melA (Alpha-galactosidase) in Escherichia coli

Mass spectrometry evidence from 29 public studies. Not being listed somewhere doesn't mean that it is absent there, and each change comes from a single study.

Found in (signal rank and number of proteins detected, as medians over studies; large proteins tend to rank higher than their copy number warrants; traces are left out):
  biofilm: #410 of 2400 (1 study)
  adhered cells: #450 of 1000 (1 study)
  cultured cells: #740 of 1900 (23 studies, middle half 590 to 970)
  cultured cells (Escherichia coli with Escherichia phage hildybeyeler): #1200 of 2400 (1 study)

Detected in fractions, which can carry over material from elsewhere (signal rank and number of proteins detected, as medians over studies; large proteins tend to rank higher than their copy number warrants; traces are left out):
  cultured cells, insoluble fraction: #420 of 2200 (1 study)

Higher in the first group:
  evolved K4Me1 vs K4e parental strain, during mevalonate production, in engineered formatotrophic Escherichia coli K4 strains carrying the mevalonate pathway plasmid: 2.1-fold (n=4)
  evolved K4Me2 vs K4e parental strain, during mevalonate production, in engineered formatotrophic Escherichia coli K4 strains carrying the mevalonate pathway plasmid: 1.9-fold (n=4)

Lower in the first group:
  L31 deletion vs wild type, in Escherichia coli K-12 MG1655 cells: 1.6-fold (n=3)
  CP4-57 prophage deletion vs wild type, both with pMW118 vector, in Escherichia coli BW25113 cultures carrying the pMW118 vector: 1.9-fold (n=3)
  90 min outgrowth vs stationary phase (0 min), in Escherichia coli K-12 cells growing in LB: 7.9-fold (n=2)
  sdsR deletion vs wild type, in Escherichia coli K-12 MG1655 cells grown in Gutnick minimal medium and nitrogen-starved for 24 h: 1.9-fold (n=3)
  hfq deletion vs wild type, in Escherichia coli K-12 MG1655 cells grown in Gutnick minimal medium and nitrogen-starved for 24 h: 2.1-fold (n=3)
  nitroxoline-resistant mutant M7 vs wild type, in Escherichia coli ATCC 25922 grown to early stationary phase in Mueller-Hinton broth: 1.7-fold (n=4)
  nitroxoline-resistant mutant M10 vs wild type, in Escherichia coli ATCC 25922 grown to early stationary phase in Mueller-Hinton broth: 3.9-fold (n=4)
  lon E240K suppressor vs rnpA49 parent, both at 40 C, in Escherichia coli K-12 MG1655 cultures: 2.1-fold (n=2)
  5x rnpA49 amplification vs rnpA49 parent, both at 40 C, in Escherichia coli K-12 MG1655 cultures: 2.3-fold (n=2)

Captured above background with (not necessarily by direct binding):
  Resc4 pull-down vs column without bait, in soluble lysate of Escherichia coli on Ni-NTA columns: 11-fold (n=2)